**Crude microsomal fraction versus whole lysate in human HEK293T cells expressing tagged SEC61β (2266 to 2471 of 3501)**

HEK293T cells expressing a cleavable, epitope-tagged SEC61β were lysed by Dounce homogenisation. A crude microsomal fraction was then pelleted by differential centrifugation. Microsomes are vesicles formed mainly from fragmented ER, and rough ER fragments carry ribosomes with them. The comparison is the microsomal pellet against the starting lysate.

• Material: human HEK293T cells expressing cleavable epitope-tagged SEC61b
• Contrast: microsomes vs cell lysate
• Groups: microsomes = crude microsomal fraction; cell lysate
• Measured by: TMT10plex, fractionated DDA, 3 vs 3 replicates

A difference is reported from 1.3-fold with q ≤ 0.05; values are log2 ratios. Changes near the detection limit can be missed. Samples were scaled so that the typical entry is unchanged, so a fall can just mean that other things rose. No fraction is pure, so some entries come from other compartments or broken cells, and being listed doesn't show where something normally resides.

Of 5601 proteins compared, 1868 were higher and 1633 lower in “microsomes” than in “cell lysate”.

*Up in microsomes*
gene	log2 ratio	replicates agreeing
RPP14	+0.9	3/3
MEGF8	+0.9	3/3
ITGAV	+0.9	3/3
ACOT8	+0.9	3/3
UGGT1	+0.9	3/3
ZNF16	+0.9	3/3
CYP20A1	+0.9	3/3
SERBP1	+0.9	3/3
STT3A	+0.9	3/3
CWC22	+0.9	3/3
ANTXR1	+0.9	3/3
GLE1	+0.9	3/3
DNAJC16	+0.9	3/3
TECR	+0.9	3/3
TMT1B	+0.9	3/3
FAT1	+0.9	3/3
FRYL	+0.9	3/3
CHMP6	+0.9	3/3
RAB21	+0.9	3/3
TMX3	+0.9	3/3
TPBG	+0.9	3/3
ANO10	+0.9	3/3
MEGF10	+0.9	3/3
MYO6	+0.9	3/3
STIM1	+0.9	3/3
RPS20	+0.9	3/3
TXNDC12	+0.9	3/3
TPST2	+0.9	3/3
SECISBP2L	+0.8	3/3
XRN2	+0.8	3/3
WDR5	+0.8	3/3
USP20	+0.8	3/3
SF3B4	+0.8	3/3
ZFX	+0.8	3/3
SPPL2B	+0.8	3/3
TMEM115	+0.8	3/3
TOPORS	+0.8	3/3
NID1	+0.8	3/3
POMGNT1	+0.8	3/3
EIF2B1	+0.8	3/3
PSMB2	+0.8	3/3
RAB3C	+0.8	3/3
UBE2T	+0.8	3/3
CD9	+0.8	3/3
SNRK	+0.8	3/3
RAB3A	+0.8	3/3
ZMYM2	+0.8	3/3
P3H4	+0.8	3/3
PUM1	+0.8	3/3
CCDC138	+0.8	3/3
ENTPD5	+0.8	3/3
YEATS2	+0.8	3/3
ZFP36L2	+0.8	3/3
INTS1	+0.8	3/3
IL6ST	+0.8	3/3
ERGIC2	+0.8	3/3
MFSD8	+0.8	3/3
PIGU	+0.8	3/3
GALNT10	+0.8	3/3
BNIP1	+0.8	3/3
GNPTAB	+0.8	3/3
TMCC1	+0.8	3/3
ILF2	+0.8	3/3
FADS1	+0.8	3/3
TYRO3	+0.8	3/3
RPS27L	+0.8	3/3
MGAT2	+0.8	3/3
PSMB7	+0.8	3/3
PHRF1	+0.8	3/3
CELSR1	+0.8	3/3
LAMA1	+0.8	3/3
SDAD1	+0.8	3/3
FDFT1	+0.8	3/3
CCT8	+0.8	3/3
EDC3	+0.8	3/3
CLN5	+0.8	3/3
TPGS1	+0.8	3/3
CYB5B	+0.8	3/3
TMCC2	+0.8	3/3
RSBN1	+0.8	3/3
ZNF281	+0.8	3/3
CHPF2	+0.8	3/3
TOR1B	+0.8	3/3
ZNF561	+0.8	3/3
PSMD14	+0.8	3/3
SCCPDH	+0.8	3/3
AGPAT4	+0.8	3/3
KDSR	+0.8	3/3
FUCA2	+0.8	3/3
GDPD1	+0.8	3/3
ZNF711	+0.8	3/3
DHX35	+0.8	3/3
ACP2	+0.8	3/3
DERL1	+0.8	3/3
ALMS1	+0.8	3/3
YIPF3	+0.8	3/3
EGFL7	+0.8	3/3
VAPA	+0.8	3/3
UFSP2	+0.8	3/3
CHPF	+0.8	3/3
PALB2	+0.8	3/3
MXRA7	+0.8	3/3
INO80	+0.8	3/3

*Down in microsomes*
gene	log2 ratio	replicates agreeing
UBE2H	-0.6	3/3
SRGAP2	-0.6	3/3
ECHDC1	-0.6	3/3
E2F4	-0.6	3/3
GSTO1	-0.6	3/3
TRNT1	-0.6	3/3
MSN	-0.6	3/3
RFC2	-0.6	3/3
GOPC	-0.6	3/3
MYG1	-0.6	3/3
CACYBP	-0.6	3/3
TSC22D4	-0.6	3/3
RAP1GDS1	-0.6	3/3
ANKS1A	-0.6	3/3
TBC1D4	-0.6	3/3
PAFAH1B1	-0.6	3/3
KIF13B	-0.6	3/3
PRPF39	-0.6	3/3
CHMP2B	-0.6	3/3
RNH1	-0.6	3/3
FOCAD	-0.6	3/3
YLPM1	-0.6	3/3
USP28	-0.6	3/3
PPID	-0.6	3/3
SEC31A	-0.6	3/3
GLRX3	-0.6	3/3
KIF15	-0.6	3/3
RNASEL	-0.6	3/3
DDX39B	-0.6	3/3
TRMT112	-0.6	3/3
RPA3	-0.6	3/3
TPT1	-0.6	3/3
CBS	-0.6	3/3
ATP5F1C	-0.6	3/3
STK10	-0.6	3/3
PPP4R1	-0.6	3/3
PAK2	-0.6	3/3
PPP1R7	-0.6	3/3
MIS18BP1	-0.6	3/3
CIT	-0.6	3/3
SMYD2	-0.6	3/3
PANK2	-0.6	3/3
CDK11A	-0.6	3/3
CDK2	-0.6	3/3
CFL1	-0.6	3/3
ATP5MG	-0.6	3/3
SCRN1	-0.6	3/3
NCK1	-0.6	3/3
NUDT21	-0.6	3/3
PGM3	-0.6	3/3
SAP30BP	-0.6	3/3
RFC1	-0.6	3/3
ARFGEF2	-0.6	3/3
PDPK1	-0.6	3/3
CSTF1	-0.6	3/3
AMPH	-0.6	3/3
MMS22L	-0.6	3/3
GAN	-0.6	3/3
CMPK1	-0.6	3/3
RANGAP1	-0.6	3/3
DHFR	-0.6	3/3
BRD2	-0.6	3/3
RAD54L2	-0.6	3/3
USO1	-0.6	3/3
UNC45A	-0.6	3/3
KIFBP	-0.6	3/3
ANKRD40	-0.6	3/3
ZBTB3	-0.6	3/3
AKT1S1	-0.6	3/3
CHML	-0.6	3/3
NME2	-0.6	3/3
HSPA4	-0.6	3/3
ADSL	-0.6	3/3
PGAM4	-0.6	3/3
CEP83	-0.6	3/3
PPP3CA	-0.6	3/3
ACAP2	-0.6	3/3
SLC25A21	-0.6	3/3
LIMK1	-0.6	3/3
FBXL18	-0.6	3/3
NELFB	-0.6	3/3
CUTA	-0.6	3/3
ISYNA1	-0.6	3/3
ANLN	-0.6	3/3
TRAPPC5	-0.6	3/3
AMPD2	-0.6	3/3
HMCES	-0.6	3/3
MCM8	-0.6	3/3
PGM1	-0.6	3/3
ARFIP2	-0.6	3/3
FEM1B	-0.6	3/3
PRPS2	-0.6	3/3
TDP1	-0.6	3/3
SFSWAP	-0.6	3/3
ARHGEF1	-0.6	3/3
AKR1B1	-0.6	3/3
MAP1B	-0.6	3/3
ARFIP1	-0.6	3/3
MAD1L1	-0.6	3/3
MICU1	-0.6	3/3
TP53BP2	-0.6	3/3
PEAK1	-0.6	3/3
VPS36	-0.6	3/3